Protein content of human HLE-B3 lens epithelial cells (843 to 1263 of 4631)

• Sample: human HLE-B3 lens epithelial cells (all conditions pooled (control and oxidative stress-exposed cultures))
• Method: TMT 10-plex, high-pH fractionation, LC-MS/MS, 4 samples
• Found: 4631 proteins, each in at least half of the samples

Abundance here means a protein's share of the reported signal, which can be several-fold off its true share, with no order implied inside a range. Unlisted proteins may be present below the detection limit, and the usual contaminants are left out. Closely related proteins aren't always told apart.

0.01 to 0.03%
• Acetyl-CoA carboxylase 1 (ACACA)
• Complex I assembly factor ACAD9, mitochondrial (ACAD9)
• Medium-chain specific acyl-CoA dehydrogenase, mitochondrial (ACADM)
• Arf-GAP with coiled-coil, ANK repeat and PH domain-containing protein 2 (ACAP2)
• Peroxisomal acyl-coenzyme A oxidase 1 (ACOX1)
• Activity-dependent neuroprotector homeobox protein (ADNP)
• Afadin (AFDN)
• Mitochondrial inner membrane m-AAA protease component AFG3L2 (AFG3L2)
• Protein ELYS (AHCTF1)
• Aminoacyl tRNA synthase complex-interacting multifunctional protein 2 (AIMP2)
• AH receptor-interacting protein (AIP)
• Adenylate kinase 2, mitochondrial (AK2)
• Aldo-keto reductase family 1 member B1 (AKR1B1)
• Delta-1-pyrroline-5-carboxylate synthase (ALDH18A1)
• 4-trimethylaminobutyraldehyde dehydrogenase (ALDH9A1)
• THO complex subunit 4 (ALYREF)
• Ankyrin repeat domain-containing protein 17 (ANKRD17)
• Acidic leucine-rich nuclear phosphoprotein 32 family member A (ANP32A)
• Aminopeptidase N (ANPEP)
• Annexin A11 (ANXA11)
• Annexin A4 (ANXA4)
• AP-1 complex subunit gamma-1 (AP1G1)
• AP-2 complex subunit mu (AP2M1)
• AP-2 complex subunit sigma (AP2S1)
• AP-3 complex subunit mu-1 (AP3M1)
• Adenine phosphoribosyltransferase (APRT)
• RNA helicase aquarius (AQR)
• ADP-ribosylation factor GTPase-activating protein 1 (ARFGAP1)
• ADP-ribosylation factor GTPase-activating protein 3 (ARFGAP3)
• Rho GTPase-activating protein 1 (ARHGAP1)
• Rho guanine nucleotide exchange factor 1 (ARHGEF1)
• Rho guanine nucleotide exchange factor 7 (ARHGEF7)
• Actin-related protein 2/3 complex subunit 1A (ARPC1A)
• Set1/Ash2 histone methyltransferase complex subunit ASH2 (ASH2L)
• Atlastin-2 (ATL2)
• ATP synthase peripheral stalk subunit OSCP, mitochondrial (ATP5PO)
• V-type proton ATPase subunit C 1 (ATP6V1C1)
• Transcriptional regulator ATRX (ATRX)
• Branched-chain-amino-acid aminotransferase, cytosolic (BCAT1)
• Protein bicaudal D homolog 2 (BICD2)
• Bleomycin hydrolase (BLMH)
• Golgi-resident adenosine 3',5'-bisphosphate 3'-phosphatase (BPNT2)
• Bromodomain-containing protein 2 (BRD2)
• Calcium/calmodulin-dependent protein kinase type II subunit delta (CAMK2D)
• F-actin-capping protein subunit alpha-1 (CAPZA1)
• Cysteine--tRNA ligase, cytoplasmic (CARS1)
• Chromobox protein homolog 3 (CBX3)
• Coiled-coil domain-containing protein 6 (CCDC6)
• CD59 glycoprotein (CD59)
• Serine/threonine-protein kinase MRCK beta (CDC42BPB)
• Cadherin-2 (CDH2)
• Cyclin-dependent kinase 12 (CDK12)
• Cyclin-dependent kinase 2 (CDK2)
• CUGBP Elav-like family member 1 (CELF1)
• Centromere protein F (CENPF)
• Ceramide synthase 2 (CERS2)
• Cofilin-2 (CFL2)
• Chromosome alignment-maintaining phosphoprotein 1 (CHAMP1)
• Chromodomain-helicase-DNA-binding protein 2 (CHD2)
• Calcium homeostasis endoplasmic reticulum protein (CHERP)
• Cysteine and histidine-rich domain-containing protein 1 (CHORDC1)
• Citron Rho-interacting kinase (CIT)
• CLIP-associating protein 2 (CLASP2)
• CCHC-type zinc finger nucleic acid binding protein (CNBP)
• CCR4-NOT transcription complex subunit 3 (CNOT3)
• Protein canopy homolog 3 (CNPY3)
• Collagen alpha-1(XII) chain (COL12A1)
• Procollagen galactosyltransferase 1 (COLGALT1)
• Catechol O-methyltransferase (COMT)
• Coatomer subunit epsilon (COPE)
• COP9 signalosome complex subunit 3 (COPS3)
• COP9 signalosome complex subunit 5 (COPS5)
• Carboxypeptidase D (CPD)
• Copine-1 (CPNE1)
• Cleavage and polyadenylation specificity factor subunit 1 (CPSF1)
• Cleavage and polyadenylation specificity factor subunit 2 (CPSF2)
• Casein kinase II subunit alpha' (CSNK2A2)
• Transcriptional repressor CTCF (CTCF)
• CTP synthase 1 (CTPS1)
• Cullin-2 (CUL2)
• Homeobox protein cut-like 1 (CUX1)
• NADH-cytochrome b5 reductase 3 (CYB5R3)
• Cytoplasmic FMR1-interacting protein 1 (CYFIP1)
• Drebrin (DBN1)
• ATP-dependent RNA helicase DDX18 (DDX18)
• ATP-dependent RNA helicase DDX24 (DDX24)
• Probable ATP-dependent RNA helicase DDX52 (DDX52)
• Probable ATP-dependent RNA helicase DDX6 (DDX6)
• Density-regulated protein (DENR)
• ATP-dependent RNA helicase DHX30 (DHX30)
• ATP-dependent DNA/RNA helicase DHX36 (DHX36)
• Pre-mRNA-splicing factor ATP-dependent RNA helicase PRP16 (DHX38)
• Protein diaphanous homolog 3 (DIAPH3)
• Disks large-associated protein 5 (DLGAP5)
• DNA methyltransferase 1-associated protein 1 (DMAP1)
• DnaJ homolog subfamily A member 1 (DNAJA1)
• DnaJ homolog subfamily C member 1 (DNAJC1)
• DnaJ homolog subfamily C member 13 (DNAJC13)
• DnaJ homolog subfamily C member 9 (DNAJC9)
• Dedicator of cytokinesis protein 7 (DOCK7)
• Dipeptidyl peptidase 3 (DPP3)
• Destrin (DSTN)
• Probable rRNA-processing protein EBP2 (EBNA1BP2)
• Endothelin-converting enzyme 1 (ECE1)
• Enoyl-CoA delta isomerase 2 (ECI2)
• Proteasome adapter and scaffold protein ECM29 (ECPAS)
• Enhancer of mRNA-decapping protein 3 (EDC3)
• Enhancer of mRNA-decapping protein 4 (EDC4)
• Elongation factor-like GTPase 1 (EFL1)
• Eukaryotic translation initiation factor 3 subunit E (EIF3E)
• Eukaryotic translation initiation factor 3 subunit F (EIF3F)
• Eukaryotic translation initiation factor 3 subunit I (EIF3I)
• Eukaryotic translation initiation factor 4E (EIF4E)
• Eukaryotic translation initiation factor 5 (EIF5)
• ELAV-like protein 1 (ELAVL1)
• Echinoderm microtubule-associated protein-like 4 (EML4)
• Endoplasmic reticulum-Golgi intermediate compartment protein 1 (ERGIC1)
• Endoplasmic reticulum-Golgi intermediate compartment protein 3 (ERGIC3)
• Exocyst complex component 5 (EXOC5)
• FAS-associated factor 2 (FAF2)
• Protein FAM3C (FAM3C)
• Phenylalanine--tRNA ligase beta subunit (FARSB)
• rRNA 2'-O-methyltransferase fibrillarin (FBL)
• Peptidyl-prolyl cis-trans isomerase FKBP2 (FKBP2)
• Peptidyl-prolyl cis-trans isomerase FKBP9 (FKBP9)
• Protein flightless-1 homolog (FLII)
• Flotillin-1 (FLOT1)
• Flotillin-2 (FLOT2)
• Ketosamine-3-kinase (FN3KRP)
• Fibronectin type III domain-containing protein 3B (FNDC3B)
• RNA-binding protein FXR2 (FXR2)
• Ras GTPase-activating protein-binding protein 1 (G3BP1)
• Lysosomal acid glucosylceramidase (GBA1)
• Golgi-specific brefeldin A-resistance guanine nucleotide exchange factor 1 (GBF1)
• GRB10-interacting GYF protein 2 (GIGYF2)
• Glyoxalase domain-containing protein 4 (GLOD4)
• Glutaredoxin-3 (GLRX3)
• Mannose-1-phosphate guanylyltransferase catalytic subunit beta (GMPPB)
• Guanine nucleotide-binding protein G(I)/G(S)/G(T) subunit beta-1 (GNB1)
• Golgin subfamily A member 4 (GOLGA4)
• Aspartate aminotransferase, cytoplasmic (GOT1)
• COP9 signalosome complex subunit 1 (GPS1)
• Glutathione S-transferase Mu 1 (GSTM1/GSTM4)
• Glutathione S-transferase Mu 3 (GSTM3)
• Glutathione S-transferase P (GSTP1)
• General transcription factor IIF subunit 1 (GTF2F1)
• Histone H1.0 (H1-0)
• Histone H1.1 (H1-1)
• Histone H2A type 1-J (H2AC14/H2AC12/H2AC18/…)
• Histone H3.2 (H3C15/H3-4/H3C1)
• Very-long-chain (3R)-3-hydroxyacyl-CoA dehydratase 3 (HACD3)
• Protein HEXIM1 (HEXIM1)
• 3-hydroxyisobutyryl-CoA hydrolase, mitochondrial (HIBCH)
• HLA class I histocompatibility antigen, B alpha chain (HLA-B)
• High mobility group nucleosome-binding domain-containing protein 4 (HMGN4)
• Heterogeneous nuclear ribonucleoprotein F (HNRNPF)
• Heterogeneous nuclear ribonucleoprotein H3 (HNRNPH3)
• Heterogeneous nuclear ribonucleoprotein L-like (HNRNPLL)
• Peroxisomal multifunctional enzyme type 2 (HSD17B4)
• Heat shock 70 kDa protein 4L (HSPA4L)
• Isocitrate dehydrogenase [NADP] cytoplasmic (IDH1)
• Isocitrate dehydrogenase [NAD] subunit beta, mitochondrial (IDH3B)
• Insulin-like growth factor 2 mRNA-binding protein 2 (IGF2BP2)
• Insulin-like growth factor 2 mRNA-binding protein 3 (IGF2BP3)
• Interleukin enhancer-binding factor 2 (ILF2)
• Scaffold protein ILK (ILK)
• Inositol monophosphatase 1 (IMPA1)
• Inosine-5'-monophosphate dehydrogenase 2 (IMPDH2)
• Integrin alpha-3 (ITGA3)
• Integrin alpha-5 (ITGA5)
• Isovaleryl-CoA dehydrogenase, mitochondrial (IVD)
• Lysine-specific demethylase 3B (KDM3B)
• KH domain-containing, RNA-binding, signal transduction-associated protein 1 (KHDRBS1)
• Kinesin-like protein KIF11 (KIF11)
• Serine beta-lactamase-like protein LACTB, mitochondrial (LACTB)
• Lysosome-associated membrane glycoprotein 1 (LAMP1)
• Mitochondrial proton/calcium exchanger protein (LETM1)
• DNA ligase 1 (LIG1)
• DNA ligase 3 (LIG3)
• LIM and senescent cell antigen-like-containing domain protein 1 (LIMS1)
• Leucine-rich repeat-containing protein 47 (LRRC47)
• Leucine-rich repeat flightless-interacting protein 1 (LRRFIP1)
• Large subunit GTPase 1 homolog (LSG1)
• U6 snRNA-associated Sm-like protein LSm6 (LSM6)
• Cell growth-regulating nucleolar protein (LYAR)
• Mesencephalic astrocyte-derived neurotrophic factor (MANF)
• Methylcrotonoyl-CoA carboxylase beta chain, mitochondrial (MCCC2)
• 7SK snRNA methylphosphate capping enzyme (MEPCE)
• Malectin (MLEC)
• Mannosyl-oligosaccharide glucosidase (MOGS)
• Helicase MOV-10 (MOV10)
• C-type mannose receptor 2 (MRC2)
• Double-strand break repair protein MRE11 (MRE11)
• Large ribosomal subunit protein uL11m (MRPL11)
• Large ribosomal subunit protein uL15m (MRPL15)
• Small ribosomal subunit protein mS22 (MRPS22)
• mRNA turnover protein 4 homolog (MRTO4)
• DNA mismatch repair protein Msh6 (MSH6)
• Major vault protein (MVP)
• Unconventional myosin-XVIIIa (MYO18A)
• Unconventional myosin-Ie (MYO1E)
• N-alpha-acetyltransferase 10 (NAA10)
• N-alpha-acetyltransferase 50 (NAA50)
• NBAS subunit of NRZ tethering complex (NBAS)
• Condensin complex subunit 3 (NCAPG)
• Condensin complex subunit 2 (NCAPH)
• NADH dehydrogenase [ubiquinone] iron-sulfur protein 3, mitochondrial (NDUFS3)
• NADH dehydrogenase [ubiquinone] iron-sulfur protein 7, mitochondrial (NDUFS7)
• NADH dehydrogenase [ubiquinone] flavoprotein 1, mitochondrial (NDUFV1)
• Nuclear factor NF-kappa-B p105 subunit (NFKB1)
• Protein Niban 1 (NIBAN1)
• Neurolysin, mitochondrial (NLN)
• Glycylpeptide N-tetradecanoyltransferase 1 (NMT1)
• BOS complex subunit NOMO1 (NOMO1/NOMO3/NOMO2)
• Neurogenic locus notch homolog protein 2 (NOTCH2)
• Neuroplastin (NPTN)
• 5'-nucleotidase (NT5E)
• Nuclear ubiquitous casein and cyclin-dependent kinase substrate 1 (NUCKS1)
• ADP-sugar pyrophosphatase (NUDT5)
• Nuclear pore complex protein Nup133 (NUP133)
• Nuclear pore complex protein Nup205 (NUP205)
• Nuclear pore complex protein Nup50 (NUP50)
• Optineurin (OPTN)
• Oxysterol-binding protein 1 (OSBP)
• Oxysterol-binding protein-related protein 9 (OSBPL9)
• Ubiquitin thioesterase OTUB1 (OTUB1)
• Succinyl-CoA:3-ketoacid coenzyme A transferase 1, mitochondrial (OXCT1)
• Serine/threonine-protein kinase OSR1 (OXSR1)
• Polyadenylate-binding protein 4 (PABPC4)
• RNA polymerase II-associated factor 1 homolog (PAF1)
• Platelet-activating factor acetylhydrolase IB subunit beta (PAFAH1B1)
• Bifunctional 3'-phosphoadenosine 5'-phosphosulfate synthase 1 (PAPSS1)
• Bifunctional 3'-phosphoadenosine 5'-phosphosulfate synthase 2 (PAPSS2)
• PRKC apoptosis WT1 regulator protein (PAWR)
• Phosphoenolpyruvate carboxykinase [GTP], mitochondrial (PCK2)
• Prenylcysteine oxidase 1 (PCYOX1)
• Pyruvate dehydrogenase E1 component subunit alpha, somatic form, mitochondrial (PDHA1)
• Pyruvate dehydrogenase E1 component subunit beta, mitochondrial (PDHB)
• PDZ and LIM domain protein 7 (PDLIM7)
• Prefoldin subunit 2 (PFDN2)
• ATP-dependent 6-phosphofructokinase, muscle type (PFKM)
• Phosphopentomutase (PGM2)
• Phosphoacetylglucosamine mutase (PGM3)
• GPI-anchor transamidase component PIGT (PIGT)
• Phosphatidylinositol transfer protein beta isoform (PITPNB)
• Phospholipase A-2-activating protein (PLAA)
• Multifunctional procollagen lysine hydroxylase and glycosyltransferase LH3 (PLOD3)
• Plexin-B2 (PLXNB2)
• Protein PML (PML)
• Polyribonucleotide nucleotidyltransferase 1, mitochondrial (PNPT1)
• DNA polymerase delta subunit 3 (POLD3)
• NADPH--cytochrome P450 reductase (POR)
• Phostensin (PPP1R18)
• Protein phosphatase 3 catalytic subunit alpha (PPP3CA)
• Serine/threonine-protein phosphatase 4 regulatory subunit 3A (PPP4R3A)
• Palmitoyl-protein thioesterase 1 (PPT1)
• Prolyl endopeptidase (PREP)
• Interferon-inducible double-stranded RNA-dependent protein kinase activator A (PRKRA)
• Protein arginine N-methyltransferase 5 (PRMT5)
• Serine/threonine-protein kinase PRP4 homolog (PRP4K)
• Protein PRRC2A (PRRC2A)
• Proteasome subunit alpha type-2 (PSMA2)
• Proteasome subunit alpha type-4 (PSMA4)
• Proteasome subunit alpha type-6 (PSMA6)
• 26S proteasome regulatory subunit 6B (PSMC4)
• 26S proteasome non-ATPase regulatory subunit 12 (PSMD12)
• 26S proteasome non-ATPase regulatory subunit 14 (PSMD14)
• 26S proteasome non-ATPase regulatory subunit 4 (PSMD4)
• 26S proteasome non-ATPase regulatory subunit 7 (PSMD7)
• Proteasome activator complex subunit 2 (PSME2)
• Proteasome activator complex subunit 3 (PSME3)
• Prostaglandin E synthase 3 (PTGES3)
• Pseudouridylate synthase 7 homolog (PUS7)
• Peroxidasin homolog (PXDN)
• Glycogen phosphorylase, brain form (PYGB)
• Ras-related protein Rab-10 (RAB10)
• Ras-related protein Rab-13 (RAB13)
• Ras-related protein Rab-14 (RAB14)
• Ras-related protein Rab-1B (RAB1B/RAB1C)
• Ras-related protein Rab-32 (RAB32)
• Ras-related protein Rab-8B (RAB8B)
• Rac GTPase-activating protein 1 (RACGAP1)
• mRNA export factor RAE1 (RAE1)
• Ras-related protein Ral-B (RALB)
• RNA-binding protein Raly (RALY)
• Ran GTPase-activating protein 1 (RANGAP1)
• Rap1 GTPase-GDP dissociation stimulator 1 (RAP1GDS1)
• Histone-binding protein RBBP4 (RBBP4)
• RNA-binding protein 12 (RBM12)
• RNA-binding protein 25 (RBM25)
• RNA-binding protein 27 (RBM27)
• RNA-binding protein 39 (RBM39)
• RNA-binding protein 4 (RBM4)
• Retinol dehydrogenase 11 (RDH11)
• Replication factor C subunit 4 (RFC4)
• GTP-binding protein Rheb (RHEB)
• Chaperone Ric-8A (RIC8A)
• Telomere-associated protein RIF1 (RIF1)
• Regulator of microtubule dynamics protein 1 (RMDN1)
• E3 ubiquitin-protein ligase BRE1A (RNF20)
• E3 ubiquitin-protein ligase BRE1B (RNF40)
• Aminopeptidase B (RNPEP)
• Rho-associated protein kinase 1 (ROCK1)
• RNA polymerase II-associated protein 3 (RPAP3)
• Large ribosomal subunit protein eL18 (RPL18)
• Large ribosomal subunit protein eL31 (RPL31)
• Large ribosomal subunit protein eL36 (RPL36)
• Large ribosomal subunit protein eL43 (RPL37A)
• Regulation of nuclear pre-mRNA domain-containing protein 2 (RPRD2)
• Small ribosomal subunit protein uS11 (RPS14)
• Small ribosomal subunit protein uS19 (RPS15)
• Small ribosomal subunit protein eS17 (RPS17)
• Small ribosomal subunit protein uS12 (RPS23)
• Small ribosomal subunit protein eS24 (RPS24)
• Ribosomal protein eS27-like (RPS27L)
• Ribosomal protein S6 kinase alpha-3 (RPS6KA3)
• Ras suppressor protein 1 (RSU1)
• Reticulon-4 (RTN4)
• Protein S100-A11 (S100A11)
• Small COPII coat GTPase SAR1A (SAR1A)
• Saccharopine dehydrogenase-like oxidoreductase (SCCPDH)
• Protein SCO1 homolog, mitochondrial (SCO1)
• Syntenin-1 (SDCBP)
• Succinate dehydrogenase [ubiquinone] iron-sulfur subunit, mitochondrial (SDHB)
• Vesicle-trafficking protein SEC22b (SEC22B)
• SEC23-interacting protein (SEC23IP)
• Protein transport protein Sec24C (SEC24C)
• Translocation protein SEC62 (SEC62)
• Translocation protein SEC63 homolog (SEC63)
• Septin-10 (SEPTIN10)
• Protein SET (SET/SETSIP)
• Splicing factor 1 (SF1)
• Splicing factor 3A subunit 2 (SF3A2)
• Sideroflexin-1 (SFXN1)
• Sphingosine-1-phosphate lyase 1 (SGPL1)
• Superkiller complex protein 2 (SKIC2)
• Monocarboxylate transporter 4 (SLC16A3)
• Solute carrier family 2, facilitated glucose transporter member 1 (SLC2A1)
• Sodium bicarbonate cotransporter 3 (SLC4A7)
• SWI/SNF-related matrix-associated actin-dependent regulator of chromatin subfamily A member 1 (SMARCA1)
• Survival of motor neuron-related-splicing factor 30 (SMNDC1)
• WD40 repeat-containing protein SMU1 (SMU1)
• U2 small nuclear ribonucleoprotein A' (SNRPA1)
• Small nuclear ribonucleoprotein Sm D2 (SNRPD2)
• SNW domain-containing protein 1 (SNW1)
• Sorting nexin-2 (SNX2)
• Superoxide dismutase [Mn], mitochondrial (SOD2)
• Spartin (SPART)
• Signal peptidase complex subunit 2 (SPCS2)
• Serine palmitoyltransferase 1 (SPTLC1)
• Sulfide:quinone oxidoreductase, mitochondrial (SQOR)
• Signal recognition particle subunit SRP54 (SRP54)
• Signal recognition particle 9 kDa protein (SRP9)
• Signal recognition particle receptor subunit alpha (SRPRA)
• Serine/arginine-rich splicing factor 3 (SRSF3)
• Single-stranded DNA-binding protein, mitochondrial (SSBP1)
• Translocon-associated protein subunit delta (SSR4)
• FACT complex subunit SSRP1 (SSRP1)
• Cohesin subunit SA-2 (STAG2)
• Serine/threonine-protein kinase 26 (STK26)
• Stomatin-like protein 2, mitochondrial (STOML2)
• Striatin (STRN)
• Dolichyl-diphosphooligosaccharide--protein glycosyltransferase subunit STT3B (STT3B)
• Succinate--CoA ligase [ADP/GDP-forming] subunit alpha, mitochondrial (SUCLG1)
• SUN domain-containing protein 2 (SUN2)
• FACT complex subunit SPT16 (SUPT16H)
• Transcription elongation factor SPT5 (SUPT5H)
• Switch-associated protein 70 (SWAP70)
• TATA-binding protein-associated factor 2N (TAF15)
• Transgelin-2 (TAGLN2)
• TAR DNA-binding protein 43 (TARDBP)
• Tubulin-folding cofactor B (TBCB)
• Transcriptional enhancer factor TEF-1 (TEAD1/TEAD4/TEAD2)
• Very-long-chain enoyl-CoA reductase (TECR)
• Testin (TES)
• Transcription factor A, mitochondrial (TFAM)
• THUMP domain-containing protein 1 (THUMPD1)
• Thymocyte nuclear protein 1 (THYN1)
• Nucleolysin TIAR (TIAL1)
• Mitochondrial import inner membrane translocase subunit TIM44 (TIMM44)
• Mitochondrial import inner membrane translocase subunit TIM50 (TIMM50)
• Tight junction protein 2 (TJP2)
• Transmembrane emp24 domain-containing protein 2 (TMED2)
• Transmembrane emp24 domain-containing protein 7 (TMED7)
• Transmembrane emp24 domain-containing protein 9 (TMED9)
• Voltage-gated monoatomic cation channel TMEM109 (TMEM109)
• Transportin-1 (TNPO1)
• Mitochondrial import receptor subunit TOM40 homolog (TOMM40)
• Torsin-1A-interacting protein 2 (TOR1AIP2)
• Tumor protein D54 (TPD52L2)
• Targeting protein for Xklp2 (TPX2)
• CCA tRNA nucleotidyltransferase 1, mitochondrial (TRNT1)
• Translin-associated protein X (TSNAX)
• Tubulin beta-4B chain (TUBB4B)
• Tubulin beta-6 chain (TUBB6)
• Twinfilin-1 (TWF1)
• Thioredoxin-like protein 1 (TXNL1)
• Splicing factor U2AF 65 kDa subunit (U2AF2)
• Ubiquitin domain-containing protein UBFD1 (UBFD1)
• E3 ubiquitin-protein ligase UBR5 (UBR5)
• Ubiquitin recognition factor in ER-associated degradation protein 1 (UFD1)
• E3 UFM1-protein ligase 1 (UFL1)
• Protein unc-45 homolog A (UNC45A)
• Cytochrome b-c1 complex subunit 8 (UQCRQ)
• Ubiquitin carboxyl-terminal hydrolase 10 (USP10)
• Ubiquitin carboxyl-terminal hydrolase 39 (USP39)
• Vesicle-associated membrane protein-associated protein B/C (VAPB)
• Prefoldin subunit 3 (VBP1)
• Non-selective voltage-gated ion channel VDAC3 (VDAC3)
• WW domain-binding protein 11 (WBP11)
• WD repeat-containing protein 11 (WDR11)
• WD repeat-containing protein 5 (WDR5)
• Synaptobrevin homolog YKT6 (YKT6)
• ATP-dependent zinc metalloprotease YME1L1 (YME1L1)
• YTH domain-containing family protein 3 (YTHDF3)
• 14-3-3 protein beta/alpha (YWHAB)
• Zinc finger CCCH domain-containing protein 18 (ZC3H18)
• Zinc finger CCCH domain-containing protein 4 (ZC3H4)
• Zinc finger CCCH-type antiviral protein 1 (ZC3HAV1)
• DBIRD complex subunit ZNF326 (ZNF326)
• Zinc finger Ran-binding domain-containing protein 2 (ZRANB2)